SEC24A, Protein transport protein Sec24A in Homo sapiens [O95486] (entries 1 to 243 of 731)

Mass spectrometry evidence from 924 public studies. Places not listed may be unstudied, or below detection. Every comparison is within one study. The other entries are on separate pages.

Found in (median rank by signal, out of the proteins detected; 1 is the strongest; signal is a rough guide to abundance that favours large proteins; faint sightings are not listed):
jejunal enterocytes | #500 of 6200 (1 study)
jejunal mucosa | #630 of 6400 (1 study)
intestinal organoid monolayers (Homo sapiens with microbial community) | #640 of 6300 (1 study)
hepatic progenitor cells | #490 of 3400 (1 study)
NCI-H929 cells | #830 of 8500 (1 study)
bone marrow plasma cells | #750 of 4900 (2 studies, 660 to 840)
CHP-212 cells | #520 of 1900 (1 study)
cultured breast cell line | #1100 of 6900 (1 study)
Merkel cell carcinoma xenograft tumor (Homo sapiens with Mus musculus) | #1300 of 11000 (1 study)
Caco-2 cells (Homo sapiens with Severe acute respiratory syndrome coronavirus 2) | #1000 of 5100 (4 studies, 880 to 1200)
lentoid bodies | #1300 of 8700 (1 study)
fibroblasts (Homo sapiens with Human betaherpesvirus 5) | #1200 of 6900 (1 study)
Caco-2 cells | #1000 of 4900 (6 studies, 470 to 2600)
intestinal epithelial cell monolayers | #1100 of 5500 (1 study)
OE19 cells | #840 of 3200 (1 study)
RERF-LC-KJ cells | #840 of 3300 (1 study)
Calu-3 cells | #1300 of 7400 (2 studies, 890 to 1700)
induced hepatocytes | #1200 of 5900 (1 study)
organotypic epidermis | #1200 of 6700 (1 study)
hepatocyte-like cells | #870 of 3300 (1 study)
NCH82 cells | #790 of 2600 (1 study)
BJ fibroblasts | #790 of 2500 (1 study)
DKFZ-BT66 cells | #1200 of 5700 (1 study)
TIG-3 cells | #1300 of 6700 (1 study)
iPSC-derived endothelial cells | #1300 of 6700 (1 study)
jejunal enteroids | #1300 of 6700 (1 study)
mesangial cells | #1400 of 6800 (1 study)
BJ-5ta cells | #1300 of 6400 (1 study)
LS180 cells | #1700 of 11000 (1 study)
synovial fibroblasts | #1300 of 6000 (1 study)
mammary epithelial and breast cancer cell lines | #1100 of 4300 (1 study)
Huh1 cells | #1300 of 5900 (2 studies, 700 to 1900)
WM239A cells | #1400 of 7200 (1 study)
cancer-associated fibroblasts | #1400 of 6700 (2 studies, 1300 to 1500)
RC-K8 cells | #1500 of 7800 (1 study)
OCI-Ly1 cells | #1500 of 7900 (1 study)
OSU-CLL cells | #510 of 840 (1 study)
NCI-H1568 cells | #1500 of 7200 (1 study)
MRC-5 cells (Homo sapiens with Simian adenovirus Y25 with Severe acute respiratory syndrome coronavirus 2) | #1400 of 5900 (1 study)
intestine | #900 of 2600 (1 study)
blood outgrowth endothelial cells | #1600 of 8300 (1 study)
PNT1A cells | #1300 of 5300 (1 study)
placenta barrier model | #1500 of 7000 (1 study)
HFF-1 cells (Homo sapiens with Human betaherpesvirus 5) | #1300 of 5100 (1 study)
low-grade serous ovarian cancer cells | #1100 of 3400 (1 study)
Huh7 cells | #1600 of 7300 (10 studies, middle half 1100 to 2600)
HFF cells infected with parasites (Toxoplasma gondii with Homo sapiens) | #1200 of 4000 (1 study)
iPSC-derived dopaminergic neurons | #1700 of 8800 (1 study)
293T cells (Homo sapiens with Severe acute respiratory syndrome coronavirus 2) | #1600 of 7600 (1 study)
iPSC-derived neuronal cells | #1700 of 7600 (1 study)
mesenchymal stem cells | #1500 of 6300 (3 studies, 1300 to 2100)
lymphoblastoid cells | #1100 of 3600 (2 studies, 560 to 1700)
293T cells | #1700 of 7600 (1 study)
hTERT RPE-1 cells | #1600 of 7100 (3 studies, 1200 to 2300)
1321N1 cells | #2000 of 11000 (1 study)
fibroblasts (Homo sapiens with Murine respirovirus) | #1700 of 7300 (1 study)
HFFF2 cells (Homo sapiens with Human betaherpesvirus 5) | #1600 of 6800 (1 study)
HepAD38 cells | #1300 of 4400 (1 study)
pericytes | #1600 of 6500 (1 study)
articular chondrocytes | #1700 of 7200 (1 study)
CHME3 cells | #1200 of 3800 (1 study)
pancreatic islets | #1500 of 5800 (2 studies, 1300 to 1800)
trophectoderm stem cells | #1100 of 3000 (1 study)
exocrine pancreas | #1500 of 5800 (2 studies, 1100 to 2000)
Calu-3 cells (Homo sapiens with Severe acute respiratory syndrome coronavirus 2) | #1700 of 7400 (4 studies, 930 to 2100)
KCNR cells | #1900 of 8700 (1 study)
pancreas | #1400 of 4500 (5 studies, 840 to 1900)
SK-MEL-28 cells | #1700 of 7000 (2 studies, 1500 to 1900)
dental pulp stem cells | #1400 of 4400 (1 study)
bone marrow stromal stem cells | #1300 of 3700 (1 study)
pleura | #1500 of 5500 (1 study)
PSN1 cells | #2000 of 8900 (1 study)
primary hepatocytes | #1500 of 5400 (2 studies, 1500 to 1600)
liver endothelial cells | #1900 of 8400 (1 study)
C-28/I2 cells | #1300 of 3800 (1 study)
cardiac endothelial cells | #1900 of 8400 (1 study)
colon goblet cells | #1700 of 6800 (1 study)
MNT-1 cells | #1600 of 5800 (2 studies, 1200 to 1900)
trophectoderm-like cells | #2000 of 8600 (1 study)
lung tumor | #1500 of 4700 (5 studies, 1300 to 2200)
MAST109 cells | #2000 of 8700 (1 study)
pancreatic stellate cells | #1400 of 4200 (1 study)
dermal microvascular endothelial cells | #1700 of 6700 (2 studies, 1100 to 2400)
glioblastoma cells | #1800 of 6800 (4 studies, 1400 to 2200)
Mast97 cells | #2000 of 8700 (1 study)
kidney endothelial cells | #2000 of 8500 (1 study)
pericytes (Homo sapiens with Human immunodeficiency virus 1 with Severe acute respiratory syndrome coronavirus 2) | #1700 of 6500 (1 study)
Huh-7 Lunet cells | #1100 of 2700 (1 study)
lung endothelial cells | #2000 of 8500 (1 study)
aortic smooth muscle cells | #1600 of 5300 (1 study)
brain endothelial cells | #2000 of 8500 (1 study)
SUM159PT cells | #1600 of 5600 (5 studies, 1300 to 3200)
AML cells | #1700 of 6200 (2 studies, 690 to 2700)
pancreatic duct-like organoids | #1500 of 5000 (2 studies, 780 to 2300)
GAMG cells | #1800 of 7000 (2 studies, 1800 to 1900)
bone marrow mesenchymal stem cells | #1600 of 5500 (2 studies, 1200 to 2000)
SNU-C5 cells (Homo sapiens with Escherichia coli) | #2100 of 9100 (1 study)
SNU-387 cells | #1700 of 6300 (2 studies, 1700 to 1800)
HUVEC | #1800 of 6500 (5 studies, 1400 to 2900)
kidney tubular epithelial cells | #2100 of 9200 (1 study)
pericytes (Homo sapiens with Severe acute respiratory syndrome coronavirus 2) | #1800 of 6500 (1 study)
DKFZ-BT40 cells | #1700 of 5600 (1 study)
THP-1 macrophages (Homo sapiens with Vaccinia virus) | #1900 of 7200 (1 study)
SD-1 cells | #1700 of 5700 (1 study)
aortic endothelial cells | #2100 of 8600 (1 study)
MDA-MB-231-LM2 cells | #1700 of 5600 (1 study)
JJN-3 cells | #2100 of 8400 (1 study)
liver | #1500 of 4700 (19 studies, middle half 1400 to 1800)
fibroblasts (Homo sapiens with human cytomegalovirus) | #1800 of 6600 (1 study)
enteroids | #1800 of 6300 (1 study)
LM3 cells | #1600 of 5300 (1 study)
medulloblastoma tumor | #2100 of 8300 (1 study)
LNCaP cells | #1800 of 6100 (6 studies, 1100 to 2300)
CD8+ CAR-T cells | #1800 of 6400 (1 study)
LP-1 cells | #2100 of 8100 (1 study)
urothelial tumoroids | #1400 of 3800 (1 study)
SNU-C5 cells | #2100 of 8000 (1 study)
colon organoids | #1700 of 5400 (2 studies, 1500 to 1900)
retinal pigment epithelium | #2000 of 7100 (1 study)
A549 cells (Homo sapiens with Human adenovirus C serotype 5) | #1700 of 5600 (1 study)
U251 cells | #1900 of 6600 (2 studies, 1800 to 2100)
hepatocytes | #1400 of 3500 (7 studies, 1200 to 2100)
A549 cells (Homo sapiens with Simian adenovirus Y25 with Severe acute respiratory syndrome coronavirus 2) | #1900 of 6400 (1 study)
endothelial cells | #1600 of 4300 (1 study)
Tig120 fibroblasts | #1400 of 3500 (1 study)
fibroblasts | #2000 of 6800 (5 studies, 760 to 3500)
prostate cancer organoids | #2000 of 7100 (1 study)
A549 cells (Homo sapiens with Influenza B virus) | #1700 of 5300 (1 study)
MCF7 and T47D cells | #2100 of 7400 (1 study)
HCCLM3 cells | #1800 of 5800 (1 study)
MDA-MB-468 cells | #1900 of 6200 (4 studies, 1400 to 3100)
HepG2 cells | #1900 of 6000 (20 studies, middle half 1500 to 2100)
urothelial tumor cells | #1500 of 3700 (1 study)
786-O cells | #980 of 1600 (1 study)
umbilical vein endothelial cells | #1800 of 5600 (4 studies, 800 to 3100)
A375 cells | #1900 of 6000 (12 studies, middle half 1600 to 2400)
iPSC-derived macrophages | #1800 of 5300 (3 studies, 1300 to 2300)
KM12L4a cells | #1800 of 5600 (1 study)
Panc 10.05 cells | #1800 of 5500 (1 study)
LM2 cells | #2100 of 7400 (1 study)
colorectal cancer organoids | #2000 of 6300 (2 studies, 1800 to 2200)
SCC13 cells | #1600 of 4400 (1 study)
iPSC-derived neurons | #2100 of 6900 (5 studies, 1700 to 2900)
liver spheroids | #1900 of 5900 (1 study)
A549-hACE2 cells | #2000 of 6700 (1 study)
LN-229 cells | #1300 of 2900 (1 study)
TEX cells | #2100 of 6800 (1 study)
UPMM3 cells | #1400 of 3200 (1 study)
HFFF-TERT fibroblasts (Homo sapiens with Human betaherpesvirus 5) | #2100 of 7000 (2 studies, 1900 to 2400)
pancreatic tumor | #2300 of 8200 (2 studies, 1600 to 3000)
induced neurons | #2100 of 6700 (4 studies, 2000 to 2300)
MM.1S cells | #1900 of 5600 (8 studies, middle half 1700 to 2200)
EA.hy926 cells | #2200 of 7900 (2 studies, 2100 to 2400)
GP2d cells | #2000 of 6200 (1 study)
skin organoid epidermis | #2100 of 7100 (1 study)
HFFF-TERT fibroblasts (Homo sapiens with Vaccinia virus) | #2100 of 6900 (2 studies, 1300 to 3000)
HMy2.C1R cells | #2200 of 7700 (1 study)
podocytes | #1300 of 2700 (2 studies, 1000 to 1600)
HFFF-TERT fibroblasts | #2100 of 6900 (2 studies, 1200 to 3100)
skin fibroblasts | #1700 of 4300 (8 studies, middle half 1200 to 2200)
bone marrow mesenchymal stromal cells | #1800 of 4800 (2 studies, 1300 to 2300)
A549-hACE2 cells (Homo sapiens with Severe acute respiratory syndrome coronavirus 2) | #2100 of 6700 (1 study)
cortical organoids | #1800 of 4900 (4 studies, 1800 to 3100)
cultured cancer cells | #2400 of 8300 (1 study)
OPM-2 cells | #2300 of 8100 (1 study)
Huh7 cells (Homo sapiens with MERS coronavirus) | #2200 of 6900 (1 study)
cholangiocytes | #2300 of 7500 (1 study)
MRC-5 cells | #1800 of 4700 (2 studies, 1500 to 2200)
skeletal muscle myotubes | #1500 of 3400 (2 studies, 970 to 2100)
induced pluripotent stem cells | #2300 of 7700 (15 studies, middle half 1800 to 3000)
Huh7 cells (Homo sapiens with SARS coronavirus) | #2100 of 6500 (1 study)
QBI-293 cells | #2200 of 7000 (1 study)
blood platelets | #1700 of 4100 (1 study)
H1299 cells | #2300 of 7300 (3 studies, 2000 to 2600)
UPMM2 cells | #1500 of 3000 (1 study)
hepatocyte spheroids | #1500 of 3200 (3 studies, 1300 to 1900)
DU145 cells | #2100 of 6200 (2 studies, 2000 to 2200)
MCF10A cells | #2200 of 6800 (6 studies, 1300 to 3800)
osteoblasts | #2300 of 7100 (1 study)
LNCaP AI cells | #2200 of 6700 (1 study)
cytotrophoblast progenitor cells | #1500 of 2900 (1 study)
H441 cells | #2400 of 7700 (2 studies, 2200 to 2600)
HAP1 cells | #2300 of 7100 (10 studies, middle half 2000 to 2600)
OVCAR-8 cells | #2200 of 6300 (2 studies, 1500 to 2800)
exocrine pancreas parenchyma | #2100 of 5900 (1 study)
T24 cells | #1800 of 4400 (4 studies, 780 to 3100)
prostate tumor orthograft (Homo sapiens with Mus musculus) | #1500 of 3000 (1 study)
2102Ep cells | #1500 of 3200 (1 study)
HFF-1 cells | #1900 of 4700 (4 studies, 1800 to 3100)
iPSC-derived retinal pigment epithelium | #2400 of 7600 (1 study)
SW1990 cells | #2300 of 7000 (1 study)
myoblasts (Homo sapiens with Zika virus) | #1600 of 3300 (1 study)
SW1463 cells | #2600 of 8600 (1 study)
transplanted colon organoids | #1900 of 4700 (1 study)
olfactory neuroepithelial cells | #1500 of 2900 (1 study)
A-498 cells | #2000 of 5300 (2 studies, 1800 to 2200)
HFFF2 cells | #2300 of 6700 (1 study)
KM12C cells | #2300 of 6800 (1 study)
myoblasts | #1400 of 2700 (2 studies, 1400 to 1500)
iPSC-derived neural cells | #2500 of 8300 (1 study)
cultured adipocytes | #2200 of 6000 (1 study)
MM6 cells | #2200 of 5900 (1 study)
NT2-D1 cells | #1900 of 4800 (1 study)
DAOY cells | #2200 of 5900 (2 studies, 1200 to 3100)
patient-derived tumoroids | #2300 of 6600 (1 study)
MelJuSo cells | #2000 of 5000 (2 studies, 1900 to 2100)
Flp-In 293 cells | #2500 of 7700 (1 study)
MDA-MB-415 cells | #1800 of 4000 (1 study)
brain microvascular endothelial cells | #2000 of 4900 (5 studies, 1800 to 2600)
macrophages | #1700 of 3600 (2 studies, 1400 to 2000)
monocyte-derived macrophages | #2100 of 5800 (3 studies, 1300 to 2300)
internal thoracic artery endothelial cells | #1600 of 3000 (1 study)
SNU-423 cells | #2300 of 6600 (1 study)
HFFF-TERT fibroblasts (Homo sapiens with human cytomegalovirus) | #2200 of 5800 (1 study)
Hs 578T cells | #2100 of 5600 (2 studies, 1700 to 2600)
KM12SM cells | #2300 of 6700 (1 study)
tumor pericytes | #2100 of 5600 (1 study)
NCI-H292 cells | #2200 of 6000 (1 study)
Ishikawa cells | #2100 of 5400 (2 studies, 1700 to 2500)
UPMD2 cells | #1600 of 3200 (1 study)
HMC3 cells | #2600 of 8100 (2 studies, 1300 to 3800)
tumor | #2300 of 6200 (1 study)
granulosa cells | #1900 of 4600 (3 studies, 1600 to 2700)
colon | #1900 of 4400 (5 studies, 1300 to 3200)
Ewing sarcoma cells | #2500 of 7300 (1 study)
BT-474 cells | #2200 of 5800 (4 studies, 1200 to 2700)
HFF-1 cells (Homo sapiens with Monkeypox virus) | #1600 of 3000 (1 study)
SaOS-2 cells | #2100 of 5400 (2 studies, 1800 to 2400)
endothelial colony forming cells | #2600 of 8300 (1 study)
iPSC-derived astrocytes (Homo sapiens with JC polyomavirus) | #2500 of 7600 (1 study)
THP-1 macrophages | #2000 of 4900 (7 studies, 1800 to 3200)
dermal fibroblasts | #2200 of 5700 (8 studies, middle half 1700 to 2400)
Huh7 cells (Homo sapiens with Severe acute respiratory syndrome coronavirus 2) | #2200 of 5900 (2 studies, 1600 to 2900)
adrenal gland | #2300 of 6300 (3 studies, 1700 to 3100)
medulloblastoma | #2500 of 7700 (2 studies, 2000 to 3000)
dermal lymphatic endothelial cells | #2000 of 4600 (1 study)
MEL202 R625G-DEG cells | #2600 of 7900 (1 study)
1BR3-hTERT cells | #2500 of 7400 (1 study)
kidney tubulointerstitium | #2400 of 6800 (1 study)
RPE1 cells | #2000 of 4600 (3 studies, 1900 to 2400)
A673 cells | #2200 of 5900 (2 studies, 2000 to 2500)
AsPC-1 cells | #2100 of 5300 (2 studies, 2100 to 2200)
U-87 MG cells | #2100 of 5200 (4 studies, 1400 to 3100)